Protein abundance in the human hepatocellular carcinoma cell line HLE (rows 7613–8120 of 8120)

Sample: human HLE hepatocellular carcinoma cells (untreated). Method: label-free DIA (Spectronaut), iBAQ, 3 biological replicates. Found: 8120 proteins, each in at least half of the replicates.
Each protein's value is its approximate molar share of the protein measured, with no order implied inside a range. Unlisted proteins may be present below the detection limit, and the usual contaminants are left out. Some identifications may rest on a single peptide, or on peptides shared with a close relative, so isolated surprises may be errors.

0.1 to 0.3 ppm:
ABCA3 (Phospholipid-transporting ATPase ABCA3); ABI3BP (Target of Nesh-SH3); ADAMTSL4 (ADAMTS-like protein 4); ADNP2 (Activity-dependent neuroprotector homeobox protein 2); AGO4 (Protein argonaute-4); ALPK2 (Alpha-protein kinase 2); AMMECR1L (AMMECR1-like protein); ANGEL2 (Protein angel homolog 2); ANKAR (Ankyrin and armadillo repeat-containing protein); ANKRD11 (Ankyrin repeat domain-containing protein 11); ANKRD2 (Ankyrin repeat domain-containing protein 2); AOX1 (Aldehyde oxidase); APOBEC3G (DNA dC->dU-editing enzyme APOBEC-3G); APPBP2 (Amyloid protein-binding protein 2); ARHGAP39 (Rho GTPase-activating protein 39); ARHGEF39 (Rho guanine nucleotide exchange factor 39); ARHGEF5 (Rho guanine nucleotide exchange factor 5); ARSD (Arylsulfatase D); ASNSD1 (Asparagine synthetase domain-containing protein 1); ASPM (Abnormal spindle-like microcephaly-associated protein); ATAD3C (ATPase family AAA domain-containing protein 3C); ATP1B4 (Protein ATP1B4); ATP5MC2 (ATP synthase F(0) complex subunit C2, mitochondrial); BCOR (BCL-6 corepressor); BLTP2 (Bridge-like lipid transfer protein family member 2); BNC2 (Zinc finger protein basonuclin-2); BRD10 (Uncharacterized bromodomain-containing protein 10); BTRC (F-box/WD repeat-containing protein 1A); C9orf72 (Guanine nucleotide exchange factor C9orf72); CAB39L (Calcium-binding protein 39-like).
CAPN15 (Calpain-15); CC2D2A (Coiled-coil and C2 domain-containing protein 2A); CCDC14 (Coiled-coil domain-containing protein 14); CCDC18 (Coiled-coil domain-containing protein 18); CCDC32 (Coiled-coil domain-containing protein 32); CCDC82 (Coiled-coil domain-containing protein 82); CCDC85B (Coiled-coil domain-containing protein 85B); CCHCR1 (Coiled-coil alpha-helical rod protein 1); CCNE2 (G1/S-specific cyclin-E2); CCSER2 (Serine-rich coiled-coil domain-containing protein 2); CD5L (CD5 antigen-like); CDH23 (Cadherin-23); CDK19 (Cyclin-dependent kinase 19); CDKN1A (Cyclin-dependent kinase inhibitor 1); CEP350 (Centrosome-associated protein 350); CFAP54 (Cilia- and flagella-associated protein 54); CHD6 (Chromodomain-helicase-DNA-binding protein 6); CITED2 (Cbp/p300-interacting transactivator 2); CLOCK (Circadian locomoter output cycles protein kaput); CNNM4 (Metal transporter CNNM4); CNST (Consortin); COL21A1 (Collagen alpha-1(XXI) chain); COMP (Cartilage oligomeric matrix protein); CTBS (Di-N-acetylchitobiase); CYP2C8 (Cytochrome P450 2C8); CYP4F8 (Cytochrome P450 4F8); CYP4V2 (Cytochrome P450 4V2); DCBLD1 (Discoidin, CUB and LCCL domain-containing protein 1); DDX60L (Probable ATP-dependent RNA helicase DDX60-like); DIXDC1 (Dixin).
DNMT3B (DNA (cytosine-5)-methyltransferase 3B); DOCK8 (Dedicator of cytokinesis protein 8); DOP1B (Protein DOP1B); DPF3 (Zinc finger protein DPF3); DSEL (Dermatan-sulfate epimerase-like protein); E2F3 (Transcription factor E2F3); EFHC1 (EF-hand domain-containing protein 1); ENTR1 (Endosome-associated-trafficking regulator 1); EPHB6 (Ephrin type-B receptor 6); ERO1B (ERO1-like protein beta); EVI5L (EVI5-like protein); EXPH5 (Exophilin-5); FAM118A (Protein FAM118A); FAM200C (Protein FAM200C); FAM219B (Protein FAM219B); FAM83H (Protein FAM83H); FANCB (Fanconi anemia group B protein); FASTK (Fas-activated serine/threonine kinase); FBXL4 (F-box/LRR-repeat protein 4); FCGBP (IgGFc-binding protein); FEM1B (Protein fem-1 homolog B); FGFRL1 (Fibroblast growth factor receptor-like 1); FGGY (FGGY carbohydrate kinase domain-containing protein); FHIP2B (FHF complex subunit HOOK-interacting protein 2B); GAS6 (Growth arrest-specific protein 6); GCNT3 (Beta-1,3-galactosyl-O-glycosyl-glycoprotein beta-1,6-N-acetylglucosaminyltransferase 3); GIGYF1 (GRB10-interacting GYF protein 1); GLCE (D-glucuronyl C5-epimerase); GMIP (GEM-interacting protein); GNPTAB (N-acetylglucosamine-1-phosphotransferase subunits alpha/beta).
GPANK1 (G patch domain and ankyrin repeat-containing protein 1); GPRASP2 (G-protein coupled receptor-associated sorting protein 2); GPRIN3 (G protein-regulated inducer of neurite outgrowth 3); GRAMD1A (Protein Aster-A); H2BC12L (Histone H2B type F-S); HACE1 (E3 ubiquitin-protein ligase HACE1); HASPIN (Serine/threonine-protein kinase haspin); HEATR5A (HEAT repeat-containing protein 5A); HECTD4 (Probable E3 ubiquitin-protein ligase HECTD4); HGF (Hepatocyte growth factor); HGSNAT (Heparan-alpha-glucosaminide N-acetyltransferase); ICE1 (Little elongation complex subunit 1); INPP5B (Type II inositol 1,4,5-trisphosphate 5-phosphatase); INSYN2B (Protein INSYN2B); IPP (Actin-binding protein IPP); IPPK (Inositol-pentakisphosphate 2-kinase); IQSEC2 (IQ motif and SEC7 domain-containing protein 2); ITPR1 (Inositol 1,4,5-trisphosphate-gated calcium channel ITPR1); JAK2 (Tyrosine-protein kinase JAK2); KANSL2 (KAT8 regulatory NSL complex subunit 2); KCNK12 (Potassium channel subfamily K member 12); KCTD2 (BTB/POZ domain-containing protein KCTD2); KCTD21 (BTB/POZ domain-containing protein KCTD21); KCTD7 (BTB/POZ domain-containing protein KCTD7); KDELR3 (ER lumen protein-retaining receptor 3); KIAA0825 (Uncharacterized protein KIAA0825); KIF27 (Kinesin-like protein KIF27); KLC3 (Kinesin light chain 3); KLF13 (Krueppel-like factor 13); L3MBTL3 (Lethal(3)malignant brain tumor-like protein 3).
LAMA3 (Laminin subunit alpha-3); LAMA4 (Laminin subunit alpha-4); LAMB3 (Laminin subunit beta-3); LHCGR (Lutropin-choriogonadotropic hormone receptor); LIAT1 (Protein LIAT1); LIPT2 (Octanoyl-[acyl-carrier-protein]:protein N-octanoyltransferase LIPT2, mitochondrial); LRP8 (Low-density lipoprotein receptor-related protein 8); LRRC7 (Leucine-rich repeat-containing protein 7); MAGEB2 (Melanoma-associated antigen B2); MAGI1 (Membrane-associated guanylate kinase, WW and PDZ domain-containing protein 1); MAN2A2 (Alpha-mannosidase 2x); MAP2K5 (Dual specificity mitogen-activated protein kinase kinase 5); MAP3K3 (Mitogen-activated protein kinase kinase kinase 3); MAPK11 (Mitogen-activated protein kinase 11); MARF1 (Meiosis regulator and mRNA stability factor 1); MAST2 (Microtubule-associated serine/threonine-protein kinase 2); MBD4 (Methyl-CpG-binding domain protein 4); MCF2L (Guanine nucleotide exchange factor DBS); MDM2 (E3 ubiquitin-protein ligase Mdm2); METTL6 (tRNA N(3)-cytidine methyltransferase METTL6); MIIP (Migration and invasion-inhibitory protein); MINDY4 (Probable ubiquitin carboxyl-terminal hydrolase MINDY-4); MLF1 (Myeloid leukemia factor 1); MLLT10 (Protein AF-10); MLX (Max-like protein X); MMS22L (Protein MMS22-like); MON1A (Vacuolar fusion protein MON1 homolog A); MROH1 (Maestro heat-like repeat-containing protein family member 1); MTRF1 (Peptide chain release factor 1, mitochondrial); MTSS1 (Protein MTSS 1).
MYO9A (Unconventional myosin-IXa); MYSM1 (Deubiquitinase MYSM1); MZT2A (Mitotic-spindle organizing protein 2A); NACC2 (Nucleus accumbens-associated protein 2); NBEAL1 (Neurobeachin-like protein 1); NBEAL2 (Neurobeachin-like protein 2); NEU3 (Sialidase-3); NFKBIL1 (NF-kappa-B inhibitor-like protein 1); NPHP4 (Nephrocystin-4); NPR2 (Atrial natriuretic peptide receptor 2); NR3C2 (Mineralocorticoid receptor); NRDE2 (Nuclear exosome regulator NRDE2); NSD1 (Histone-lysine N-methyltransferase, H3 lysine-36 specific); NUAK2 (NUAK family SNF1-like kinase 2); ODF2 (Outer dense fiber protein 2); OR6C1 (Olfactory receptor 6C1); PAM (Peptidyl-glycine alpha-amidating monooxygenase); PAN2 (PAN2-PAN3 deadenylation complex catalytic subunit PAN2); PAOX (Peroxisomal N(1)-acetyl-spermine/spermidine oxidase); PAQR7 (Membrane progestin receptor alpha); PAX6 (Paired box protein Pax-6); PBX1 (Pre-B-cell leukemia transcription factor 1); PCDHA4 (Protocadherin alpha-4); PCGF2 (Polycomb group RING finger protein 2); PCGF5 (Polycomb group RING finger protein 5); PHAF1 (Phagosome assembly factor 1); PHETA1 (Sesquipedalian-1); PIK3CD (Phosphatidylinositol 4,5-bisphosphate 3-kinase catalytic subunit delta isoform); PIK3R3 (Phosphatidylinositol 3-kinase regulatory subunit gamma); PJA1 (E3 ubiquitin-protein ligase Praja-1).
PLA2G4D (Cytosolic phospholipase A2 delta); PLEKHM1 (Pleckstrin homology domain-containing family M member 1); PLXNA2 (Plexin-A2); PMS2CL (Protein PMS2CL); POMT1 (Protein O-mannosyl-transferase 1); PPP1R3A (Protein phosphatase 1 regulatory subunit 3A); PREX2 (Phosphatidylinositol 3,4,5-trisphosphate-dependent Rac exchanger 2 protein); PROS1 (Vitamin K-dependent protein S); PROSER3 (Proline and serine-rich protein 3); PRR36 (Proline-rich protein 36); PTPRS (Receptor-type tyrosine-protein phosphatase S); PUS10 (tRNA pseudouridine synthase Pus10); RAB11FIP2 (Rab11 family-interacting protein 2); RAB3A (Ras-related protein Rab-3A); RANBP17 (Ran-binding protein 17); RCHY1 (RING finger and CHY zinc finger domain-containing protein 1); RGPD5 (RANBP2-like and GRIP domain-containing protein 5/6); RGS12 (Regulator of G-protein signaling 12); RIC1 (Guanine nucleotide exchange factor subunit RIC1); RIMKLB (Beta-citrylglutamate synthase B); RLF (Zinc finger protein Rlf); RLIM (E3 ubiquitin-protein ligase RLIM); RNASEL (2-5A-dependent ribonuclease); RNF168 (E3 ubiquitin-protein ligase RNF168); RNPC3 (RNA-binding region-containing protein 3); ROR1 (Inactive tyrosine-protein kinase transmembrane receptor ROR1); RPGR (X-linked retinitis pigmentosa GTPase regulator); RPS6KC1 (Ribosomal protein S6 kinase delta-1); RRAD (GTP-binding protein RAD); RUNDC1 (RUN domain-containing protein 1).
RWDD2B (RWD domain-containing protein 2B); SCAP (Sterol regulatory element-binding protein cleavage-activating protein); SCLT1 (Sodium channel and clathrin linker 1); SCML4 (Sex comb on midleg-like protein 4); SDHAF1 (Succinate dehydrogenase assembly factor 1, mitochondrial); SEL1L3 (Protein sel-1 homolog 3); SEMA4F (Semaphorin-4F); SERAC1 (Protein SERAC1); SH2B3 (SH2B adapter protein 3); SH3BP5 (SH3 domain-binding protein 5); SIGIRR (Single Ig IL-1-related receptor); SKI (Ski oncogene); SLC19A2 (Thiamine transporter 1); SLC23A2 (Solute carrier family 23 member 2); SLC25A29 (Mitochondrial basic amino acids transporter); SLC28A1 (Sodium/nucleoside cotransporter 1); SLC29A2 (Equilibrative nucleoside transporter 2); SLC36A1 (Proton-coupled amino acid transporter 1); SLC4A10 (Sodium-driven chloride bicarbonate exchanger); SLC7A2 (Cationic amino acid transporter 2); SLIT2 (Slit homolog 2 protein); SNAP47 (Synaptosomal-associated protein 47); SNRK (SNF-related serine/threonine-protein kinase); SORBS2 (Sorbin and SH3 domain-containing protein 2); SP2 (Transcription factor Sp2); SPHKAP (A-kinase anchor protein SPHKAP); SPP2 (Secreted phosphoprotein 24); SPTBN2 (Spectrin beta chain, non-erythrocytic 2); SS18L1 (Calcium-responsive transactivator); ST3GAL6 (Type 2 lactosamine alpha-2,3-sialyltransferase).
TAS2R1 (Taste receptor type 2 member 1); TATDN2 (3'-5' RNA nuclease TATDN2); TBL1Y (F-box-like/WD repeat-containing protein TBL1Y); TCEAL8 (Transcription elongation factor A protein-like 8); TEAD3 (Transcriptional enhancer factor TEF-5); TENM2 (Teneurin-2); TFDP3 (Transcription factor Dp family member 3); TGFBR1 (TGF-beta receptor type-1); THAP4 (Peroxynitrite isomerase THAP4); TINF2 (TERF1-interacting nuclear factor 2); TMEM101 (Transmembrane protein 101); TMEM131L (Transmembrane protein 131-like); TNFAIP1 (BTB/POZ domain-containing adapter for CUL3-mediated RhoA degradation protein 2); TNFRSF21 (Tumor necrosis factor receptor superfamily member 21); TNIP2 (TNFAIP3-interacting protein 2); TNR (Tenascin-R); TNRC18 (Trinucleotide repeat-containing gene 18 protein); TRAF3 (TNF receptor-associated factor 3); TRAF4 (TNF receptor-associated factor 4); TRIM46 (Tripartite motif-containing protein 46); TRNP1 (TMF-regulated nuclear protein 1); TRPS1 (Zinc finger transcription factor Trps1); TSC22D3 (TSC22 domain family protein 3); TSTD2 (Thiosulfate sulfurtransferase/rhodanese-like domain-containing protein 2); TTC39B (Tetratricopeptide repeat protein 39B); TTC7A (Tetratricopeptide repeat protein 7A); TTC8 (Tetratricopeptide repeat protein 8); TTN (Titin); TUBGCP5 (Gamma-tubulin complex component 5); TXNIP (Thioredoxin-interacting protein).
TYSND1 (Peroxisomal leader peptide-processing protease); UBTD2 (Ubiquitin domain-containing protein 2); USP43 (Ubiquitin carboxyl-terminal hydrolase 43); VSIR (V-type immunoglobulin domain-containing suppressor of T-cell activation); WDFY3 (WD repeat and FYVE domain-containing protein 3); WHR1 (Winged helix repair factor 1); ZKSCAN1 (Zinc finger protein with KRAB and SCAN domains 1); ZKSCAN8 (Zinc finger protein with KRAB and SCAN domains 8); ZMYND19 (Zinc finger MYND domain-containing protein 19); ZNF225 (Zinc finger protein 225); ZNF239 (Zinc finger protein 239); ZNF320 (Zinc finger protein 320); ZNF446 (Zinc finger protein 446); ZNF516 (Zinc finger protein 516); ZNF556 (Zinc finger protein 556); ZNF639 (Zinc finger protein 639); ZNF646 (Zinc finger protein 646); ZNF696 (Zinc finger protein 696); ZNF770 (Zinc finger protein 770); ZNF791 (Zinc finger protein 791); ZNF883 (Zinc finger protein 883); ZNF891 (Zinc finger protein 891).

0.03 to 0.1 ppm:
ADAP1 (Arf-GAP with dual PH domain-containing protein 1); ADCY2 (Adenylate cyclase type 2); AKAP5 (A-kinase anchor protein 5); AKNA (Microtubule organization protein AKNA); ALMS1 (Centrosome-associated protein ALMS1); ALPP (Alkaline phosphatase, placental type); ANKRD42 (Ankyrin repeat domain-containing protein 42); ANTXR2 (Anthrax toxin receptor 2); AOC1 (Diamine oxidase [copper-containing]); APLP1 (Amyloid beta precursor like protein 1); ARHGEF26 (Rho guanine nucleotide exchange factor 26); ASPHD1 (Aspartate beta-hydroxylase domain-containing protein 1); ATXN1 (Ataxin-1); ATXN7 (Ataxin-7); BCLAF3 (BCLAF1 and THRAP3 family member 3); BMP1 (Bone morphogenetic protein 1); BMPR2 (Bone morphogenetic protein receptor type-2); BRSK2 (Serine/threonine-protein kinase BRSK2); BRWD3 (Bromodomain and WD repeat-containing protein 3); C2CD3 (C2 domain-containing protein 3); CCDC178 (Coiled-coil domain-containing protein 178); CCDC28A (Coiled-coil domain-containing protein 28A); CCDC91 (Coiled-coil domain-containing protein 91); CELSR1 (Cadherin EGF LAG seven-pass G-type receptor 1); CEMIP (Cell migration-inducing and hyaluronan-binding protein); CEP112 (Centrosomal protein of 112 kDa); CEP72 (Centrosomal protein of 72 kDa); CLEC16A (Protein CLEC16A); CNKSR1 (Connector enhancer of kinase suppressor of ras 1).
CNTRL (Centriolin); CRACD (Capping protein-inhibiting regulator of actin dynamics); CSPP1 (Centrosome and spindle pole-associated protein 1); CTAGE1 (cTAGE family member 2); DAAM1 (Disheveled-associated activator of morphogenesis 1); DCHS2 (Protocadherin-23); DHX58 (ATP-dependent RNA helicase DHX58); DNAH3 (Dynein axonemal heavy chain 3); DOK2 (Docking protein 2); EIF2AK1 (Eukaryotic translation initiation factor 2-alpha kinase 1); ERCC8 (DNA excision repair protein ERCC-8); FAM234B (Protein FAM234B); FAM89B (Leucine repeat adapter protein 25); FER1L5 (Fer-1-like protein 5); FEZF2 (Fez family zinc finger protein 2); FMO4 (Dimethylaniline monooxygenase [N-oxide-forming] 4); GALNT3 (Polypeptide N-acetylgalactosaminyltransferase 3); GAS2L1 (GAS2-like protein 1); GBP3 (Guanylate-binding protein 3); GLB1L2 (Beta-galactosidase-1-like protein 2); GMCL1 (Germ cell-less protein-like 1); GNA14 (Guanine nucleotide-binding protein subunit alpha-14); GPBP1L1 (Vasculin-like protein 1); GRAMD4 (GRAM domain-containing protein 4); GUCA1C (Guanylyl cyclase-activating protein 3); GZMB (Granzyme B); HEPH (Hephaestin); HIVEP2 (Transcription factor HIVEP2); HOXA5 (Homeobox protein Hox-A5).
HPSE (Heparanase); HROB (Homologous recombination OB-fold protein); ICOSLG (ICOS ligand); IFT52 (Intraflagellar transport protein 52 homolog); IPMK (Inositol polyphosphate multikinase); KALRN (Kalirin); KAT5 (Histone acetyltransferase KAT5); KIF1A (Kinesin-like protein KIF1A); KMT2C (Histone-lysine N-methyltransferase 2C); LARP6 (La-related protein 6); LMBRD2 (G-protein coupled receptor-associated protein LMBRD2); LRRC32 (Transforming growth factor beta activator LRRC32); LYST (Lysosomal-trafficking regulator); MAP3K1 (Mitogen-activated protein kinase kinase kinase 1); MAP3K9 (Mitogen-activated protein kinase kinase kinase 9); MIER3 (Mesoderm induction early response protein 3); MKS1 (Tectonic-like complex member MKS1); MLH3 (DNA mismatch repair protein Mlh3); MLXIP (MLX-interacting protein); MPPE1 (Metallophosphoesterase 1); MSANTD7 (Myb/SANT-like DNA-binding domain-containing protein 7); MUS81 (Structure-specific endonuclease subunit MUS81); MUTYH (Adenine DNA glycosylase); MVB12B (Multivesicular body subunit 12B); MYO5B (Unconventional myosin-Vb); MYPN (Myopalladin); NEFH (Neurofilament heavy polypeptide); NFIL3 (Nuclear factor interleukin-3-regulated protein); NIN (Ninein).
NOMO1 (BOS complex subunit NOMO1); NYNRIN (Protein NYNRIN); PBX3 (Pre-B-cell leukemia transcription factor 3); PHF20 (PHD finger protein 20); PHF20L1 (PHD finger protein 20-like protein 1); PIK3AP1 (Phosphoinositide 3-kinase adapter protein 1); PLK4 (Serine/threonine-protein kinase PLK4); PLTP (Phospholipid transfer protein); PLXNC1 (Plexin-C1); POLI (DNA polymerase iota); PPIP5K1 (Inositol hexakisphosphate and diphosphoinositol-pentakisphosphate kinase 1); PPRC1 (Peroxisome proliferator-activated receptor gamma coactivator-related protein 1); PRR16 (Protein Largen); PSEN2 (Presenilin-2); PTK2B (Protein-tyrosine kinase 2-beta); RAD51D (DNA repair protein RAD51 homolog 4); RASGEF1A (Ras-GEF domain-containing family member 1A); RFTN2 (Raftlin-2); RGPD1 (RANBP2-like and GRIP domain-containing protein 1); RGS3 (Regulator of G-protein signaling 3); RNF6 (E3 ubiquitin-protein ligase RNF6); RTTN (Rotatin); RUBCN (Run domain Beclin-1-interacting and cysteine-rich domain-containing protein); SENP5 (Sentrin-specific protease 5); SETD1B (Histone-lysine N-methyltransferase SETD1B); SHISA2 (Protein shisa-2 homolog); SHROOM2 (Protein Shroom2); SIMC1 (SUMO-interacting motif-containing protein 1); SIPA1L1 (Signal-induced proliferation-associated 1-like protein 1).
SLC12A6 (Solute carrier family 12 member 6); SLC25A21 (Mitochondrial 2-oxodicarboxylate carrier); SLC25A26 (Mitochondrial S-adenosylmethionine carrier protein); SLC35C2 (Solute carrier family 35 member C2); SLC39A9 (Zinc transporter ZIP9); SLF1 (SMC5-SMC6 complex localization factor protein 1); SNX29 (Sorting nexin-29); SORCS1 (VPS10 domain-containing receptor SorCS1); SPAM1 (Hyaluronidase PH-20); SYNPO2 (Synaptopodin-2); TAF1L (Transcription initiation factor TFIID subunit 1-like); TBX3 (T-box transcription factor TBX3); TEDC2 (Tubulin epsilon and delta complex protein 2); TGFBR3 (Transforming growth factor beta receptor type 3); THEMIS2 (Protein THEMIS2); TMCO4 (Transmembrane and coiled-coil domain-containing protein 4); TMEM47 (Transmembrane protein 47); TNXB (Tenascin-X); TOB2 (Protein Tob2); TRAK2 (Trafficking kinesin-binding protein 2); TRIML2 (Probable E3 ubiquitin-protein ligase TRIML2); TTC23L (Tetratricopeptide repeat protein 23-like); UBN2 (Ubinuclein-2); UNC13C (Protein unc-13 homolog C); VWDE (von Willebrand factor D and EGF domain-containing protein); ZBED4 (Zinc finger BED domain-containing protein 4); ZBED5 (Zinc finger BED domain-containing protein 5); ZBTB4 (Zinc finger and BTB domain-containing protein 4); ZBTB40 (Zinc finger and BTB domain-containing protein 40).
ZC3H12A (Endoribonuclease ZC3H12A); ZDBF2 (DBF4-type zinc finger-containing protein 2); ZDHHC8 (Palmitoyltransferase ZDHHC8); ZFP2 (Zinc finger protein ZFP2); ZFP64 (Zinc finger protein 64); ZFP82 (Zinc finger protein 82 homolog); ZNF131 (Zinc finger protein 131); ZNF211 (Zinc finger protein 211); ZNF544 (Zinc finger protein 544); ZNF654 (Zinc finger protein 654); ZNF76 (Zinc finger protein 76).

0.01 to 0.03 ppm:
ABCA2 (ATP-binding cassette sub-family A member 2); ADCY10 (Adenylate cyclase type 10); ADD2 (Beta-adducin); ANKRD33B (Ankyrin repeat domain-containing protein 33B); BRWD1 (Bromodomain and WD repeat-containing protein 1); BTK (Tyrosine-protein kinase BTK); C15orf39 (Uncharacterized protein C15orf39); CAPN8 (Calpain-8); CCDC107 (Coiled-coil domain-containing protein 107); CENPL (Centromere protein L); DGKD (Diacylglycerol kinase delta).
DNAI3 (Dynein axonemal intermediate chain 3); EML6 (Echinoderm microtubule-associated protein-like 6); HIVEP1 (Zinc finger protein 40); KIAA1958 (Uncharacterized protein KIAA1958); KIF3C (Kinesin-like protein KIF3C); LCT (Lactase/phlorizin hydrolase); LPAR3 (Lysophosphatidic acid receptor 3); LRP1B (Low-density lipoprotein receptor-related protein 1B); LRRC10 (Leucine-rich repeat-containing protein 10); MFSD9 (Major facilitator superfamily domain-containing protein 9); MMRN1 (Multimerin-1).
NPRL2 (GATOR1 complex protein NPRL2); PANK1 (Pantothenate kinase 1); PCDHGA5 (Protocadherin gamma-A5); PHLPP1 (PH domain leucine-rich repeat-containing protein phosphatase 1); PWWP3B (PWWP domain-containing DNA repair factor 3B); REST (RE1-silencing transcription factor); SIAH2 (E3 ubiquitin-protein ligase SIAH2); SLC66A2 (Solute carrier family 66 member 2); SLFN13 (Schlafen family member 13); SP140L (Nuclear body protein SP140-like protein); SPATA31H1 (Spermatogenesis-associated protein 31H1).
SREBF1 (Sterol regulatory element-binding protein 1); SRGAP2C (SLIT-ROBO Rho GTPase-activating protein 2C); TBC1D8 (TBC1 domain family member 8); TCTN2 (Tectonic-2); VPS13D (Intermembrane lipid transfer protein VPS13D); XIRP2 (Xin actin-binding repeat-containing protein 2); ZBTB17 (Zinc finger and BTB domain-containing protein 17); ZEB1 (Zinc finger E-box-binding homeobox 1); ZFPM1 (Zinc finger protein ZFPM1); ZNF462 (Zinc finger protein 462); ZNF507 (Zinc finger protein 507).

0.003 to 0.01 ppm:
ABCC11 (ATP-binding cassette sub-family C member 11); CASP8AP2 (CASP8-associated protein 2); CCDC168 (Leucine-rich repeat transmembrane protein CCDC168); DNAH12 (Dynein axonemal heavy chain 12); FAM135B (Protein FAM135B); FAT4 (Protocadherin Fat 4); FMN1 (Formin-1); GAREM1 (GRB2-associated and regulator of MAPK protein 1); LIFR (Leukemia inhibitory factor receptor); RFX7 (DNA-binding protein RFX7); TECTA (Alpha-tectorin); TPGS2 (Tubulin polyglutamylase complex subunit 2); VPS13B (Intermembrane lipid transfer protein VPS13B); ZNF658 (Zinc finger protein 658); ZZZ3 (ZZ-type zinc finger-containing protein 3).

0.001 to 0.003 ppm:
FAT2 (Protocadherin Fat 2).